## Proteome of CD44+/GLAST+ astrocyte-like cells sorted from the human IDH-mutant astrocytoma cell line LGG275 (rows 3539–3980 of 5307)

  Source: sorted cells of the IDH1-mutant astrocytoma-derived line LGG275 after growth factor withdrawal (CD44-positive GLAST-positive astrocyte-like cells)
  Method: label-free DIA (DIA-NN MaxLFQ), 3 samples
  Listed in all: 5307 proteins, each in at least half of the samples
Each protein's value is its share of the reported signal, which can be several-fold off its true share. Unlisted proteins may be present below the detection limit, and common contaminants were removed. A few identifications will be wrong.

3539. GOLGB1 – Golgin subfamily B member 1  19 ppm
3540. TAPT1 – Transmembrane anterior posterior transformation protein 1 homolog  19 ppm
3541. MAN1B1 – Endoplasmic reticulum mannosyl-oligosaccharide 1,2-alpha-mannosidase  19 ppm
3542. ABLIM1 – Actin-binding LIM protein 1  19 ppm
3543. PARL – Presenilin-associated rhomboid-like protein, mitochondrial  19 ppm
3544. MAPK14 – Mitogen-activated protein kinase 14  19 ppm
3545. SLC2A1 – Solute carrier family 2, facilitated glucose transporter member 1  19 ppm
3546. MTMR2 – Phosphatidylinositol-3,5-bisphosphate 3-phosphatase MTMR2  19 ppm
3547. UBXN7 – UBX domain-containing protein 7  19 ppm
3548. NDUFAF3 – NADH dehydrogenase [ubiquinone] 1 alpha subcomplex assembly factor 3  19 ppm
3549. PCID2 – PCI domain-containing protein 2  19 ppm
3550. NOP16 – Nucleolar protein 16  19 ppm
3551. CRTC1 – CREB-regulated transcription coactivator 1  19 ppm
3552. VAV2 – Guanine nucleotide exchange factor VAV2  19 ppm
3553. SOX6 – Transcription factor SOX-6  19 ppm
3554. TUBGCP3 – Gamma-tubulin complex component 3  19 ppm
3555. CDC73 – Parafibromin  19 ppm
3556. SCAF1 – Splicing factor, arginine/serine-rich 19  19 ppm
3557. WNK2 – Serine/threonine-protein kinase WNK2  19 ppm
3558. TLE3 – Transducin-like enhancer protein 3  19 ppm
3559. DOCK1 – Dedicator of cytokinesis protein 1  19 ppm
3560. TUBGCP2 – Gamma-tubulin complex component 2  19 ppm
3561. CD2AP – CD2-associated protein  19 ppm
3562. ABCF3 – ATP-binding cassette sub-family F member 3  19 ppm
3563. C2orf49 – Ashwin  19 ppm
3564. YBX3 – Y-box-binding protein 3  19 ppm
3565. FLAD1 – FAD synthase  19 ppm
3566. ANKMY2 – Ankyrin repeat and MYND domain-containing protein 2  19 ppm
3567. POLRMT – DNA-directed RNA polymerase, mitochondrial  19 ppm
3568. RAB24 – Ras-related protein Rab-24  19 ppm
3569. CST3 – Cystatin-C  19 ppm
3570. RNMT – mRNA cap guanine-N(7) methyltransferase  19 ppm
3571. VCPIP1 – Deubiquitinating protein VCPIP1  19 ppm
3572. TMEM179B – Transmembrane protein 179B  19 ppm
3573. DYRK1A – Dual specificity tyrosine-phosphorylation-regulated kinase 1A  19 ppm
3574. LONP2 – Lon protease homolog 2, peroxisomal  19 ppm
3575. CBX4 – E3 SUMO-protein ligase CBX4  19 ppm
3576. DNAJC7 – DnaJ homolog subfamily C member 7  19 ppm
3577. PBLD – Phenazine biosynthesis-like domain-containing protein  19 ppm
3578. MRPS14 – Small ribosomal subunit protein uS14m  19 ppm
3579. NBN – Nibrin  19 ppm
3580. MAP2K4 – Dual specificity mitogen-activated protein kinase kinase 4  19 ppm
3581. POLR2G – DNA-directed RNA polymerase II subunit RPB7  19 ppm
3582. ZPR1 – Zinc finger protein ZPR1  19 ppm
3583. MT-CO1 – Cytochrome c oxidase subunit 1  19 ppm
3584. ADO – 2-aminoethanethiol dioxygenase  19 ppm
3585. PEX5 – Peroxisomal targeting signal 1 receptor  19 ppm
3586. FXYD6 – FXYD domain-containing ion transport regulator 6  19 ppm
3587. STX18 – Syntaxin-18  19 ppm
3588. NUDT19 – Acyl-coenzyme A diphosphatase NUDT19  19 ppm
3589. ADAM17 – Disintegrin and metalloproteinase domain-containing protein 17  19 ppm
3590. BMPR1B – Bone morphogenetic protein receptor type-1B  19 ppm
3591. ARHGEF1 – Rho guanine nucleotide exchange factor 1  19 ppm
3592. ISYNA1 – Inositol-3-phosphate synthase 1  19 ppm
3593. ITSN1 – Intersectin-1  19 ppm
3594. PPP6R2 – Serine/threonine-protein phosphatase 6 regulatory subunit 2  19 ppm
3595. UTP20 – Small subunit processome component 20 homolog  19 ppm
3596. CCDC12 – Coiled-coil domain-containing protein 12  19 ppm
3597. DHX29 – ATP-dependent RNA helicase DHX29  19 ppm
3598. MORF4L1 – Mortality factor 4-like protein 1  19 ppm
3599. TNC – Tenascin  19 ppm
3600. TCTN3 – Tectonic-3  19 ppm
3601. TBK1 – Serine/threonine-protein kinase TBK1  19 ppm
3602. EIF4G3 – Eukaryotic translation initiation factor 4 gamma 3  19 ppm
3603. MPHOSPH10 – U3 small nucleolar ribonucleoprotein protein MPP10  19 ppm
3604. MTSS2 – Protein MTSS 2  19 ppm
3605. CSNK1D – Casein kinase I isoform delta  19 ppm
3606. TRAPPC4 – Trafficking protein particle complex subunit 4  19 ppm
3607. KLHL25 – Kelch-like protein 25  19 ppm
3608. COG7 – Conserved oligomeric Golgi complex subunit 7  19 ppm
3609. VPS33B – Vacuolar protein sorting-associated protein 33B  19 ppm
3610. DPH5 – Diphthine methyl ester synthase  19 ppm
3611. ANO10 – Anoctamin-10  19 ppm
3612. MAPKAPK2 – MAP kinase-activated protein kinase 2  19 ppm
3613. KLC2 – Kinesin light chain 2  19 ppm
3614. MRPL55 – Large ribosomal subunit protein mL55  18 ppm
3615. GATB – Glutamyl-tRNA(Gln) amidotransferase subunit B, mitochondrial  18 ppm
3616. AACS – Acetoacetyl-CoA synthetase  18 ppm
3617. GUF1 – Translation factor GUF1, mitochondrial  18 ppm
3618. VCAN – Versican core protein  18 ppm
3619. DDX41 – Probable ATP-dependent RNA helicase DDX41  18 ppm
3620. PATL1 – Protein PAT1 homolog 1  18 ppm
3621. ELAVL2 – ELAV-like protein 2  18 ppm
3622. SAP30BP – SAP30-binding protein  18 ppm
3623. CUX1 – Homeobox protein cut-like 1  18 ppm
3624. C5orf24 – UPF0461 protein C5orf24  18 ppm
3625. MRPL44 – Large ribosomal subunit protein mL44  18 ppm
3626. TMEM70 – Transmembrane protein 70, mitochondrial  18 ppm
3627. PHAX – Phosphorylated adapter RNA export protein  18 ppm
3628. GFM2 – Ribosome-releasing factor 2, mitochondrial  18 ppm
3629. COQ7 – NADPH-dependent 3-demethoxyubiquinone 3-hydroxylase, mitochondrial  18 ppm
3630. CFAP57 – Cilia- and flagella-associated protein 57  18 ppm
3631. RILPL1 – RILP-like protein 1  18 ppm
3632. VPS50 – Syndetin  18 ppm
3633. NEDD4L – E3 ubiquitin-protein ligase NEDD4-like  18 ppm
3634. HMOX1 – Heme oxygenase 1  18 ppm
3635. TBC1D5 – TBC1 domain family member 5  18 ppm
3636. RRAGD – Ras-related GTP-binding protein D  18 ppm
3637. NME6 – Nucleoside diphosphate kinase 6  18 ppm
3638. TRMT11 – tRNA (guanine(10)-N(2))-methyltransferase TRMT11  18 ppm
3639. CENPB – Major centromere autoantigen B  18 ppm
3640. HPF1 – Histone PARylation factor 1  18 ppm
3641. PARVA – Alpha-parvin  18 ppm
3642. ARFIP2 – Arfaptin-2  18 ppm
3643. FIBP – Acidic fibroblast growth factor intracellular-binding protein  18 ppm
3644. NMT2 – Glycylpeptide N-tetradecanoyltransferase 2  18 ppm
3645. CDC23 – Cell division cycle protein 23 homolog  18 ppm
3646. PLCD3 – 1-phosphatidylinositol 4,5-bisphosphate phosphodiesterase delta-3  18 ppm
3647. PDXP – Chronophin  18 ppm
3648. C18orf32 – UPF0729 protein C18orf32  18 ppm
3649. NOL11 – Nucleolar protein 11  18 ppm
3650. ALG6 – Dolichyl pyrophosphate Man9GlcNAc2 alpha-1,3-glucosyltransferase  18 ppm
3651. ADGRB1 – Adhesion G protein-coupled receptor B1  18 ppm
3652. NDUFAF4 – NADH dehydrogenase [ubiquinone] 1 alpha subcomplex assembly factor 4  18 ppm
3653. NTRK3 – NT-3 growth factor receptor  18 ppm
3654. TXNL4A – Thioredoxin-like protein 4A  18 ppm
3655. FNBP1L – Formin-binding protein 1-like  18 ppm
3656. GPN1 – GPN-loop GTPase 1  18 ppm
3657. TM9SF1 – Transmembrane 9 superfamily member 1  18 ppm
3658. RPL36A – Large ribosomal subunit protein eL42  18 ppm, found in 2 of 3
3659. HEBP1 – Heme-binding protein 1  18 ppm
3660. LSG1 – Large subunit GTPase 1 homolog  18 ppm
3661. OPHN1 – Oligophrenin-1  18 ppm
3662. LRRC1 – Leucine-rich repeat-containing protein 1  18 ppm
3663. GLCCI1 – Glucocorticoid-induced transcript 1 protein  18 ppm
3664. SMC4 – Structural maintenance of chromosomes protein 4  18 ppm
3665. SH3GL2 – Endophilin-A1  18 ppm
3666. FBXL18 – F-box/LRR-repeat protein 18  18 ppm
3667. XRCC1 – DNA repair protein XRCC1  18 ppm
3668. ZC3H15 – Zinc finger CCCH domain-containing protein 15  18 ppm
3669. MRPL34 – Large ribosomal subunit protein bL34m  18 ppm
3670. TRIO – Triple functional domain protein  18 ppm
3671. TBPL1 – TATA box-binding protein-like 1  18 ppm
3672. ITM2C – Integral membrane protein 2C  18 ppm
3673. PPIL2 – RING-type E3 ubiquitin-protein ligase PPIL2  18 ppm
3674. MOSPD2 – Motile sperm domain-containing protein 2  18 ppm
3675. TXNDC15 – Thioredoxin domain-containing protein 15  18 ppm
3676. DNAJB2 – DnaJ homolog subfamily B member 2  18 ppm
3677. PECR – Peroxisomal trans-2-enoyl-CoA reductase  18 ppm
3678. CCDC91 – Coiled-coil domain-containing protein 91  18 ppm
3679. ABRACL – Costars family protein ABRACL  18 ppm
3680. POLR2L – DNA-directed RNA polymerases I, II, and III subunit RPABC5  18 ppm
3681. DAGLB – Diacylglycerol lipase-beta  18 ppm
3682. SHMT1 – Serine hydroxymethyltransferase, cytosolic  18 ppm
3683. DNAJB4 – DnaJ homolog subfamily B member 4  18 ppm
3684. SLC7A6 – Y+L amino acid transporter 2  18 ppm
3685. EIF2B3 – Translation initiation factor eIF2B subunit gamma  18 ppm
3686. HEBP2 – Heme-binding protein 2  18 ppm
3687. CPM – Carboxypeptidase M  18 ppm
3688. LMF1 – Lipase maturation factor 1  18 ppm
3689. EXOSC1 – Exosome complex component CSL4  18 ppm
3690. NUDT16 – U8 snoRNA-decapping enzyme  18 ppm
3691. TNS3 – Tensin-3  18 ppm
3692. TATDN1 – Deoxyribonuclease TATDN1  18 ppm
3693. STX19 – Syntaxin-19  18 ppm
3694. MRPL30 – Large ribosomal subunit protein uL30m  18 ppm
3695. EARS2 – Nondiscriminating glutamyl-tRNA synthetase EARS2, mitochondrial  18 ppm
3696. NDE1 – Nuclear distribution protein nudE homolog 1  18 ppm
3697. MED4 – Mediator of RNA polymerase II transcription subunit 4  18 ppm
3698. POMT2 – Protein O-mannosyl-transferase 2  18 ppm
3699. MAPK4 – Mitogen-activated protein kinase 4  18 ppm
3700. HRAS – GTPase HRas  18 ppm
3701. PAAF1 – Proteasomal ATPase-associated factor 1  18 ppm
3702. AAK1 – AP2-associated protein kinase 1  18 ppm
3703. RBM15B – Putative RNA-binding protein 15B  18 ppm
3704. MPC1 – Mitochondrial pyruvate carrier 1  17 ppm
3705. COA7 – Cytochrome c oxidase assembly factor 7  17 ppm
3706. VIRMA – Protein virilizer homolog  17 ppm
3707. NDUFAF7 – Protein arginine methyltransferase NDUFAF7, mitochondrial  17 ppm
3708. AKT2 – RAC-beta serine/threonine-protein kinase  17 ppm
3709. THOC7 – THO complex subunit 7  17 ppm
3710. WDR7 – WD repeat-containing protein 7  17 ppm
3711. CASP7 – Caspase-7  17 ppm
3712. RAB12 – Ras-related protein Rab-12  17 ppm
3713. MRC2 – C-type mannose receptor 2  17 ppm
3714. DDX49 – Probable ATP-dependent RNA helicase DDX49  17 ppm
3715. IFT25 – Intraflagellar transport protein 25 homolog  17 ppm
3716. ARIH1 – E3 ubiquitin-protein ligase ARIH1  17 ppm
3717. PHF1 – PHD finger protein 1  17 ppm
3718. SEC24A – Protein transport protein Sec24A  17 ppm
3719. AKAP12 – A-kinase anchor protein 12  17 ppm
3720. EHMT2 – Histone-lysine N-methyltransferase EHMT2  17 ppm
3721. STX17 – Syntaxin-17  17 ppm
3722. UTP15 – U3 small nucleolar RNA-associated protein 15 homolog  17 ppm
3723. CDK7 – Cyclin-dependent kinase 7  17 ppm
3724. NR2F1 – COUP transcription factor 1  17 ppm
3725. MBD2 – Methyl-CpG-binding domain protein 2  17 ppm
3726. CALCOCO1 – Calcium-binding and coiled-coil domain-containing protein 1  17 ppm
3727. PRNP – Major prion protein  17 ppm
3728. PPM1L – Protein phosphatase 1L  17 ppm
3729. DHX38 – Pre-mRNA-splicing factor ATP-dependent RNA helicase PRP16  17 ppm
3730. REPS1 – RalBP1-associated Eps domain-containing protein 1  17 ppm
3731. LYAR – Cell growth-regulating nucleolar protein  17 ppm
3732. VGF – Neurosecretory protein VGF  17 ppm
3733. TRAPPC1 – Trafficking protein particle complex subunit 1  17 ppm
3734. PCBP3 – Poly(rC)-binding protein 3  17 ppm, found in 2 of 3
3735. NCAPG – Condensin complex subunit 3  17 ppm
3736. NCK2 – Cytoplasmic protein NCK2  17 ppm
3737. ODR4 – Protein odr-4 homolog  17 ppm
3738. ABHD2 – Monoacylglycerol lipase ABHD2  17 ppm
3739. CDKN2AIP – CDKN2A-interacting protein  17 ppm
3740. TCF25 – Ribosome quality control complex subunit TCF25  17 ppm
3741. MRPS15 – Small ribosomal subunit protein uS15m  17 ppm
3742. METTL14 – N(6)-adenosine-methyltransferase non-catalytic subunit METTL14  17 ppm
3743. TAF6 – Transcription initiation factor TFIID subunit 6  17 ppm
3744. PTPRF – Receptor-type tyrosine-protein phosphatase F  17 ppm
3745. UFSP2 – Ufm1-specific protease 2  17 ppm
3746. CLPTM1L – Lipid scramblase CLPTM1L  17 ppm
3747. LSM1 – U6 snRNA-associated Sm-like protein LSm1  17 ppm
3748. GHDC – GH3 domain-containing protein  17 ppm
3749. MORF4L2 – Mortality factor 4-like protein 2  17 ppm
3750. YY1 – Transcriptional repressor protein YY1  17 ppm
3751. ABHD4 – (Lyso)-N-acylphosphatidylethanolamine lipase  17 ppm
3752. CGGBP1 – CGG triplet repeat-binding protein 1  17 ppm
3753. DDX27 – Probable ATP-dependent RNA helicase DDX27  17 ppm
3754. EXOSC6 – Exosome complex component MTR3  17 ppm
3755. ELP3 – Elongator complex protein 3  17 ppm
3756. RPAP1 – RNA polymerase II-associated protein 1  17 ppm
3757. SZRD1 – SUZ RNA-binding domain-containing  17 ppm
3758. PRR36 – Proline-rich protein 36  17 ppm
3759. CYP2U1 – Cytochrome P450 2U1  17 ppm
3760. TMEM209 – Transmembrane protein 209  17 ppm
3761. HSF1 – Heat shock factor protein 1  17 ppm
3762. HECTD4 – Probable E3 ubiquitin-protein ligase HECTD4  17 ppm
3763. ZMYND11 – Zinc finger MYND domain-containing protein 11  17 ppm
3764. PIP4P2 – Type 2 phosphatidylinositol 4,5-bisphosphate 4-phosphatase  17 ppm
3765. SUFU – Suppressor of fused homolog  17 ppm
3766. SIPA1L1 – Signal-induced proliferation-associated 1-like protein 1  17 ppm
3767. SNRNP27 – U4/U6.U5 small nuclear ribonucleoprotein 27 kDa protein  17 ppm
3768. DCP1A – mRNA-decapping enzyme 1A  17 ppm
3769. PELO – Protein pelota homolog  17 ppm
3770. MLLT1 – Protein ENL  17 ppm
3771. MEAK7 – MTOR-associated protein MEAK7  17 ppm
3772. TRAF2 – TNF receptor-associated factor 2  17 ppm
3773. PRXL2B – Prostamide/prostaglandin F synthase  17 ppm
3774. PRKAB1 – 5'-AMP-activated protein kinase subunit beta-1  17 ppm
3775. UBE2L6 – Ubiquitin/ISG15-conjugating enzyme E2 L6  17 ppm
3776. EXOSC10 – Exosome complex component 10  17 ppm
3777. OSBPL2 – Oxysterol-binding protein-related protein 2  17 ppm
3778. SRPK1 – SRSF protein kinase 1  17 ppm
3779. CTNNA2 – Catenin alpha-2  17 ppm
3780. CASKIN2 – Caskin-2  17 ppm
3781. METTL13 – eEF1A lysine and N-terminal methyltransferase  17 ppm
3782. GRAMD2B – GRAM domain-containing protein 2B  17 ppm
3783. MAK16 – Protein MAK16 homolog  17 ppm
3784. REEP6 – Receptor expression-enhancing protein 6  17 ppm
3785. KDM5C – Lysine-specific demethylase 5C  17 ppm
3786. PEX3 – Peroxisomal biogenesis factor 3  17 ppm
3787. HPCAL1 – Hippocalcin-like protein 1  17 ppm
3788. ACTL6B – Actin-like protein 6B  17 ppm
3789. BORCS5 – BLOC-1-related complex subunit 5  16 ppm
3790. VMA21 – Vacuolar ATPase assembly integral membrane protein VMA21  16 ppm
3791. BRD7 – Bromodomain-containing protein 7  16 ppm
3792. SNX9 – Sorting nexin-9  16 ppm
3793. LRRFIP2 – Leucine-rich repeat flightless-interacting protein 2  16 ppm
3794. GRIA1 – Glutamate receptor 1  16 ppm
3795. PIP4P1 – Type 1 phosphatidylinositol 4,5-bisphosphate 4-phosphatase  16 ppm
3796. WAC – WW domain-containing adapter protein with coiled-coil  16 ppm
3797. DENND10P1/DENND10 – Putative DENN domain-containing protein 10 B  16 ppm
3798. RRP1 – Ribosomal RNA processing protein 1 homolog A  16 ppm
3799. SRSF12 – Serine/arginine-rich splicing factor 12  16 ppm
3800. POM121C – Nuclear envelope pore membrane protein POM 121C  16 ppm
3801. ISY1 – Pre-mRNA-splicing factor ISY1 homolog  16 ppm
3802. IFT70A – Intraflagellar transport protein 70A  16 ppm
3803. FRG1 – Protein FRG1  16 ppm
3804. TMEM223 – Transmembrane protein 223  16 ppm
3805. SIL1 – Nucleotide exchange factor SIL1  16 ppm
3806. CAMK1 – Calcium/calmodulin-dependent protein kinase type 1  16 ppm
3807. NUB1 – NEDD8 ultimate buster 1  16 ppm
3808. EPS8 – Epidermal growth factor receptor kinase substrate 8  16 ppm
3809. RTKN – Rhotekin  16 ppm
3810. LEO1 – RNA polymerase-associated protein LEO1  16 ppm
3811. ARFGEF1 – Brefeldin A-inhibited guanine nucleotide-exchange protein 1  16 ppm
3812. UBE2A – Ubiquitin-conjugating enzyme E2 A  16 ppm
3813. EML1 – Echinoderm microtubule-associated protein-like 1  16 ppm
3814. ABRAXAS2 – BRISC complex subunit Abraxas 2  16 ppm
3815. LRRC57 – Leucine-rich repeat-containing protein 57  16 ppm
3816. WDR75 – WD repeat-containing protein 75  16 ppm
3817. COMMD5 – COMM domain-containing protein 5  16 ppm
3818. ZFP36L1 – mRNA decay activator protein ZFP36L1  16 ppm, found in 2 of 3
3819. FNBP4 – Formin-binding protein 4  16 ppm
3820. NDUFA2 – NADH dehydrogenase [ubiquinone] 1 alpha subcomplex subunit 2  16 ppm
3821. SSU72 – RNA polymerase II subunit A C-terminal domain phosphatase SSU72  16 ppm
3822. GLTP – Glycolipid transfer protein  16 ppm
3823. HERC4 – Probable E3 ubiquitin-protein ligase HERC4  16 ppm
3824. COQ8A – Atypical kinase COQ8A, mitochondrial  16 ppm
3825. CA12 – Carbonic anhydrase 12  16 ppm
3826. NLRX1 – NLR family member X1  16 ppm
3827. KIF3B – Kinesin-like protein KIF3B  16 ppm
3828. GEMIN5 – Gem-associated protein 5  16 ppm
3829. TRIM24 – Transcription intermediary factor 1-alpha  16 ppm
3830. MASP1 – Mannan-binding lectin serine protease 1  16 ppm
3831. DCAF1 – DDB1- and CUL4-associated factor 1  16 ppm
3832. MFGE8 – Lactadherin  16 ppm
3833. DNAH12 – Dynein axonemal heavy chain 12  16 ppm
3834. ERAL1 – GTPase Era, mitochondrial  16 ppm
3835. CCDC85C – Coiled-coil domain-containing protein 85C  16 ppm
3836. TRIP13 – Pachytene checkpoint protein 2 homolog  16 ppm
3837. P2RX7 – P2X purinoceptor 7  16 ppm
3838. ARFGAP3 – ADP-ribosylation factor GTPase-activating protein 3  16 ppm
3839. BABAM1 – BRISC and BRCA1-A complex member 1  16 ppm
3840. MGRN1 – E3 ubiquitin-protein ligase MGRN1  16 ppm
3841. CCNK – Cyclin-K  16 ppm
3842. TMCC1 – Transmembrane and coiled-coil domains protein 1  16 ppm
3843. HOOK3 – Protein Hook homolog 3  16 ppm
3844. SLC37A4 – Glucose-6-phosphate exchanger SLC37A4  16 ppm
3845. FAF1 – FAS-associated factor 1  16 ppm
3846. ADSS2 – Adenylosuccinate synthetase isozyme 2  16 ppm
3847. ERMP1 – Endoplasmic reticulum metallopeptidase 1  16 ppm
3848. YTHDF2 – YTH domain-containing family protein 2  16 ppm
3849. CNOT11 – CCR4-NOT transcription complex subunit 11  16 ppm
3850. IPO8 – Importin-8  16 ppm
3851. TRIM47 – E3 ubiquitin-protein ligase TRIM47  16 ppm
3852. AKAP8 – A-kinase anchor protein 8  16 ppm
3853. ALG11 – GDP-Man:Man(3)GlcNAc(2)-PP-Dol alpha-1,2-mannosyltransferase  16 ppm
3854. NDUFS6 – NADH dehydrogenase [ubiquinone] iron-sulfur protein 6, mitochondrial  16 ppm
3855. CNOT3 – CCR4-NOT transcription complex subunit 3  16 ppm
3856. ORC4 – Origin recognition complex subunit 4  16 ppm
3857. DIDO1 – Death-inducer obliterator 1  16 ppm
3858. CCZ1B/CCZ1 – Vacuolar fusion protein CCZ1 homolog B  16 ppm
3859. AMACR – Alpha-methylacyl-CoA racemase  16 ppm
3860. PIN4 – Peptidyl-prolyl cis-trans isomerase NIMA-interacting 4  16 ppm
3861. STMN3 – Stathmin-3  16 ppm
3862. PRRC2C – Protein PRRC2C  16 ppm
3863. DR1 – Protein Dr1  16 ppm, found in 2 of 3
3864. MARK3 – MAP/microtubule affinity-regulating kinase 3  16 ppm
3865. DPF2 – Zinc finger protein ubi-d4  16 ppm
3866. PPP6R1 – Serine/threonine-protein phosphatase 6 regulatory subunit 1  16 ppm
3867. UBAC2 – Ubiquitin-associated domain-containing protein 2  16 ppm
3868. BUD23 – 18S rRNA (guanine-N(7))-methyltransferase  16 ppm
3869. NHERF1 – Na(+)/H(+) exchange regulatory cofactor NHE-RF1  16 ppm
3870. KATNAL1 – Katanin p60 ATPase-containing subunit A-like 1  16 ppm
3871. NSA2 – Ribosome biogenesis protein NSA2 homolog  15 ppm
3872. RDH14 – Retinol dehydrogenase 14  15 ppm
3873. CHMP2B – Charged multivesicular body protein 2b  15 ppm
3874. AATF – Protein AATF  15 ppm
3875. ATG9A – Autophagy-related protein 9A  15 ppm
3876. FNBP1 – Formin-binding protein 1  15 ppm
3877. NDUFAF6 – NADH dehydrogenase (ubiquinone) complex I, assembly factor 6  15 ppm
3878. MT-ND1 – NADH-ubiquinone oxidoreductase chain 1  15 ppm
3879. GK – Glycerol kinase  15 ppm
3880. PPP2R5C – Serine/threonine-protein phosphatase 2A 56 kDa regulatory subunit gamma isoform  15 ppm
3881. RBPJ – Recombining binding protein suppressor of hairless  15 ppm
3882. JCAD – Junctional cadherin 5-associated protein  15 ppm
3883. PPP1R21 – Protein phosphatase 1 regulatory subunit 21  15 ppm
3884. NOSIP – Nitric oxide synthase-interacting protein  15 ppm
3885. GFER – FAD-linked sulfhydryl oxidase ALR  15 ppm
3886. PRRC2A – Protein PRRC2A  15 ppm
3887. LRRC8A – Volume-regulated anion channel subunit LRRC8A  15 ppm
3888. CUTC – Copper homeostasis protein cutC homolog  15 ppm
3889. HCCS – Holocytochrome c-type synthase  15 ppm
3890. STAU2 – Double-stranded RNA-binding protein Staufen homolog 2  15 ppm
3891. GABPA – GA-binding protein alpha chain  15 ppm
3892. TMEM63A – Mechanosensitive cation channel TMEM63A  15 ppm
3893. ZMYM2 – Zinc finger MYM-type protein 2  15 ppm
3894. UBE2J1 – Ubiquitin-conjugating enzyme E2 J1  15 ppm
3895. IMP4 – U3 small nucleolar ribonucleoprotein protein IMP4  15 ppm
3896. PIK3C3 – Phosphatidylinositol 3-kinase catalytic subunit type 3  15 ppm
3897. NOL6 – Nucleolar protein 6  15 ppm
3898. GATAD1 – GATA zinc finger domain-containing protein 1  15 ppm
3899. STAT2 – Signal transducer and activator of transcription 2  15 ppm
3900. SLC25A33 – Solute carrier family 25 member 33  15 ppm
3901. DLG5 – Disks large homolog 5  15 ppm
3902. DTX3 – Probable E3 ubiquitin-protein ligase DTX3  15 ppm
3903. GRIPAP1 – GRIP1-associated protein 1  15 ppm
3904. GMPR – GMP reductase 1  15 ppm
3905. HDDC2 – 5'-deoxynucleotidase HDDC2  15 ppm
3906. TMEM128 – Transmembrane protein 128  15 ppm
3907. IL17RD – Interleukin-17 receptor D  15 ppm
3908. CEP41 – Centrosomal protein of 41 kDa  15 ppm
3909. KCTD5 – BTB/POZ domain-containing protein KCTD5  15 ppm
3910. SGTB – Small glutamine-rich tetratricopeptide repeat-containing protein beta  15 ppm
3911. NOC3L – Nucleolar complex protein 3 homolog  15 ppm
3912. EHBP1 – EH domain-binding protein 1  15 ppm
3913. ASH2L – Set1/Ash2 histone methyltransferase complex subunit ASH2  15 ppm
3914. SLC38A10 – Solute carrier family 38 member 10  15 ppm
3915. HOMER3 – Homer protein homolog 3  15 ppm
3916. DHRS1 – Dehydrogenase/reductase SDR family member 1  15 ppm
3917. EXOSC3 – Exosome complex component RRP40  15 ppm
3918. ASCC3 – Activating signal cointegrator 1 complex subunit 3  15 ppm
3919. COQ8B – Atypical kinase COQ8B, mitochondrial  15 ppm
3920. GOPC – Golgi-associated PDZ and coiled-coil motif-containing protein  15 ppm
3921. RINT1 – RAD50-interacting protein 1  15 ppm
3922. LGMN – Legumain  15 ppm
3923. NDUFA7 – NADH dehydrogenase [ubiquinone] 1 alpha subcomplex subunit 7  15 ppm
3924. NR2C2 – Nuclear receptor subfamily 2 group C member 2  15 ppm
3925. MRPL18 – Large ribosomal subunit protein uL18m  15 ppm
3926. NT5C – 5'(3')-deoxyribonucleotidase, cytosolic type  15 ppm
3927. NSD2 – Histone-lysine N-methyltransferase NSD2  15 ppm
3928. ATP2B2 – Plasma membrane calcium-transporting ATPase 2  15 ppm
3929. ANKLE2 – Ankyrin repeat and LEM domain-containing protein 2  15 ppm
3930. EXOSC8 – Exosome complex component RRP43  15 ppm
3931. HABP4 – Intracellular hyaluronan-binding protein 4  15 ppm
3932. MKRN2 – E3 ubiquitin-protein ligase makorin-2  15 ppm
3933. HLCS – Biotin--protein ligase  15 ppm
3934. APLP2 – Amyloid beta precursor like protein 2  15 ppm
3935. SLK – STE20-like serine/threonine-protein kinase  15 ppm
3936. ACAD10 – Acyl-CoA dehydrogenase family member 10  15 ppm
3937. WWOX – WW domain-containing oxidoreductase  15 ppm
3938. CTDP1 – RNA polymerase II subunit A C-terminal domain phosphatase  15 ppm, found in 2 of 3
3939. RABGEF1 – Rab5 GDP/GTP exchange factor  15 ppm
3940. NDUFB9 – NADH dehydrogenase [ubiquinone] 1 beta subcomplex subunit 9  15 ppm
3941. MPRIP – Myosin phosphatase Rho-interacting protein  15 ppm
3942. NOTCH1 – Neurogenic locus notch homolog protein 1  15 ppm
3943. SBF2 – Myotubularin-related protein 13  15 ppm
3944. FBXW11 – F-box/WD repeat-containing protein 11  15 ppm
3945. PDCL – Phosducin-like protein  15 ppm
3946. PLXNA3 – Plexin-A3  15 ppm
3947. RIPK1 – Receptor-interacting serine/threonine-protein kinase 1  15 ppm
3948. PHLDB1 – Pleckstrin homology-like domain family B member 1  15 ppm
3949. SLC30A1 – Proton-coupled zinc antiporter SLC30A1  15 ppm
3950. GOSR1 – Golgi SNAP receptor complex member 1  15 ppm
3951. ATPAF1 – ATP synthase mitochondrial F1 complex assembly factor 1  15 ppm
3952. SFT2D3 – Vesicle transport protein SFT2C  15 ppm
3953. WDR13 – WD repeat-containing protein 13  15 ppm
3954. LHPP – Phospholysine phosphohistidine inorganic pyrophosphate phosphatase  15 ppm
3955. RRAS – Ras-related protein R-Ras  15 ppm
3956. EXOSC9 – Exosome complex component RRP45  15 ppm
3957. JAG1 – Protein jagged-1  15 ppm
3958. KIFAP3 – Kinesin-associated protein 3  15 ppm
3959. BRD3 – Bromodomain-containing protein 3  15 ppm
3960. RAD1 – Cell cycle checkpoint protein RAD1  15 ppm
3961. BAG5 – BAG family molecular chaperone regulator 5  15 ppm
3962. KCND3 – A-type voltage-gated potassium channel KCND3  15 ppm
3963. COMMD7 – COMM domain-containing protein 7  14 ppm
3964. SSBP2 – Single-stranded DNA-binding protein 2  14 ppm
3965. MTMR6 – Phosphatidylinositol-3,5-bisphosphate 3-phosphatase MTMR6  14 ppm
3966. NDUFA5 – NADH dehydrogenase [ubiquinone] 1 alpha subcomplex subunit 5  14 ppm
3967. ATP9A – Probable phospholipid-transporting ATPase IIA  14 ppm
3968. PRMT2 – Protein arginine N-methyltransferase 2  14 ppm
3969. CERS4 – Ceramide synthase 4  14 ppm, found in 2 of 3
3970. FUCA2 – Plasma alpha-L-fucosidase  14 ppm
3971. TMEM259 – Membralin  14 ppm
3972. GRN – Progranulin  14 ppm
3973. GMDS – GDP-mannose 4,6 dehydratase  14 ppm
3974. HMG20A – High mobility group protein 20A  14 ppm
3975. TANC1 – Protein TANC1  14 ppm
3976. YEATS4 – YEATS domain-containing protein 4  14 ppm
3977. FAM210B – Protein FAM210B, mitochondrial  14 ppm
3978. GGT7 – Glutathione hydrolase 7  14 ppm
3979. KLHL22 – Kelch-like protein 22  14 ppm
3980. NHSL1 – NHS-like protein 1  14 ppm